Fbn2 – Fibrillin-2 in Mus musculus

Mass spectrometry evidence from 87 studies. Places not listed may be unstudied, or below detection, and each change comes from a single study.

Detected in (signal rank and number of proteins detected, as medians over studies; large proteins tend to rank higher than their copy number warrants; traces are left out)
* ear dermis  rank 51 of 2000 (1 study)
* embryo head  rank 110 of 7400 (1 study)
* blood myeloid cells  rank 180 of 6000 (1 study)
* tendon  rank 120 of 2300 (1 study)
* amniotic fluid  rank 80 of 530 (1 study)
* somites  rank 350 of 7500 (1 study)
* back skin dermis  rank 180 of 1900 (1 study)
* cardiac outflow tract  rank 490 of 6200 (1 study)
* cortical GFP-negative cells  rank 450 of 4700 (1 study)
* forepaw  rank 440 of 3500 (1 study)
* anterior presomitic mesoderm  rank 810 of 7500 (1 study)
* ovary  rank 800 of 6900 (2 studies, 790 to 810)
* tail tendon  rank 550 of 2300 (1 study)
* sciatic nerve  rank 1000 of 5800 (4 studies, 450 to 3100)
* head  rank 1100 of 5800 (1 study)
* thoracic aorta  rank 1500 of 7900 (1 study)
* skeletal muscle  rank 1300 of 4600 (5 studies, 920 to 4900)
* skin  rank 1400 of 5400 (2 studies, 1200 to 1500)
* fetal liver HSPCs  rank 1300 of 3800 (1 study)
* posterior presomitic mesoderm  rank 1900 of 7400 (1 study)
* soleus muscle  rank 1700 of 5000 (3 studies, 470 to 2200)
* kidney glomerulus  rank 2400 of 8800 (1 study)
* cecal submucosal edema  rank 1200 of 2100 (1 study)
* skin fibroblasts  rank 2100 of 5400 (1 study)
* heart  rank 2000 of 5100 (6 studies, 1200 to 3000)
* dorsal root ganglion  rank 2800 of 8800 (2 studies, 1100 to 4400)
* gonadal white adipocytes  rank 2600 of 7600 (1 study)
* brown adipose tissue  rank 1700 of 3200 (2 studies, 840 to 2600)
* embryonic fibroblasts  rank 2600 of 6500 (7 studies, 730 to 5500)
* aortic root  rank 1700 of 2400 (1 study)
* glomerulus  rank 2400 of 5000 (2 studies, 1600 to 3300)
* pericytes  rank 2600 of 5000 (1 study)
* back skin  rank 2300 of 3600 (1 study)
* pancreatic islets  rank 2900 of 5500 (1 study)
* fibroblasts  rank 3700 of 7900 (1 study)
* liver  rank 3300 of 6000 (4 studies, 1700 to 4500)
* intestine  rank 3800 of 7800 (2 studies, 2800 to 4800)
* testis  rank 4200 of 8900 (2 studies)
* right ventricle  rank 3100 of 4900 (1 study)
* left ventricle  rank 3300 of 5100 (2 studies, 3000 to 3600)
* podocytes  rank 4000 of 7400 (1 study)
* epididymal white adipose tissue  rank 3900 of 6700 (2 studies, 3700 to 4000)
* colon  rank 4500 of 8800 (3 studies, 1400 to 6900)
* brain  rank 3900 of 6700 (2 studies, 3800 to 4000)
* colon (Mus musculus with Citrobacter rodentium)  rank 3300 of 4700 (1 study)
* glomeruli  rank 4800 of 9700 (1 study)
* retina  rank 4800 of 7700 (1 study)

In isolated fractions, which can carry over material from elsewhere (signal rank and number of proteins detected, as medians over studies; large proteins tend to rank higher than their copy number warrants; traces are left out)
* MC3T3-E1 cells, matrix vesicles  rank 6 of 1600 (1 study)
* lung, extracellular vesicles  rank 51 of 2600 (1 study)
* early differentiated embryonic stem cells, chromatin  rank 84 of 4200 (1 study)
* liver, extracellular matrix  rank 120 of 2800 (1 study)
* dermal fibroblasts, extracellular matrix  rank 36 of 180 (2 studies, 10 to 61)
* dermal microvascular endothelial cells, extracellular vesicles  rank 390 of 3300 (1 study)
* pancreas, extracellular matrix-enriched fraction  rank 270 of 1200 (1 study)
* heart, decellularized extracellular matrix  rank 500 of 2600 (1 study)
* gonadal white adipocytes, culture medium  rank 1600 of 6900 (1 study)
* lung, nuclear extract  rank 1800 of 7400 (1 study)

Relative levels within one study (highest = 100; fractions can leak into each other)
* somites 100, anterior presomitic mesoderm 42, posterior presomitic mesoderm 12

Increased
* 4 weeks vs 1 week of age — brain of C57BL/6J mice — 2× (n=9)
* T-cadherin siRNA vs control siRNA — C2C12 mouse myotubes — 1.8× (n=4)
* CYLD-deficient vs wild-type, day 4 of reprogramming — mouse embryonic fibroblasts and early iPSC colonies during reprogramming with Yamanaka factors — 2.3× (n=3)
* day 3 vs day 0 of reprogramming, CYLD-deficient — mouse embryonic fibroblasts and early iPSC colonies during reprogramming with Yamanaka factors — 1.7× (n=3)
* Fbn1 G234D/G234D homozygous mutant vs wild type — secretome of cultured mouse dermal fibroblasts — 2.2× (n=3)
* liver-specific Uox knockout vs control — kidney of mice with hepatocyte-specific Uox deletion and control mice — quantified only in Uox cko (n=6)
* CCl4 vs olive oil control — liver of male C57BL/6 mice — 1.7× (n=3)
* HCC recurrence vs no recurrence — distant normal liver tissue of mice with hepatocellular carcinoma — 2.3× (n=7)
* CAG-TFAM overexpression vs control — skeletal muscle of C57BL/6N mice — 3.6× (n=4)
* oim/oim vs wild type, C57BL/6J background — tail tendon of 18-week-old female C57BL/6J mice, high-salt and SDS extract fraction — 8.5× (n=3)

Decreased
* obese vs lean mice, ultracentrifugation-isolated AdEVs — adipocyte-derived extracellular vesicles from epididymal white adipose tissue of male C57BL/6J mice, isolated by ultracentrifugation — 2.6× (n=4)
* day 15 vs day 13 — amniotic fluid of mouse fetuses — 1.8× (n=3)
* 14-week-old vs 4-week-old females — sciatic nerve of C57BL/6J mice — 2.7× (n=3)
* imiquimod with vehicle gel vs vehicle gel only — back skin of adult mice — 1.7× (n=6)

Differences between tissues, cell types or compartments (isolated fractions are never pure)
* brain capillary fraction vs whole brain lysate — Mus musculus — 21× higher (n=4)
* lung vs liver, ZT7 — Mus musculus nuclear extract — quantified only in Lung ZT7 (n=3)
* lung vs liver, ZT10 — Mus musculus nuclear extract — 32× higher (n=3)
* posterior PSM vs anterior PSM — Mus musculus — 3.3× lower (n=3)
* somites vs anterior PSM at timepoint 1 — Mus musculus — 2.2× higher (n=4)
* somites vs anterior PSM at timepoint 2 — Mus musculus — 1.9× higher (n=4)
* somites vs anterior PSM at timepoint 3 — Mus musculus — 2.5× higher (n=4)
* somites vs anterior PSM at timepoint 4 — Mus musculus — 2.2× higher (n=4)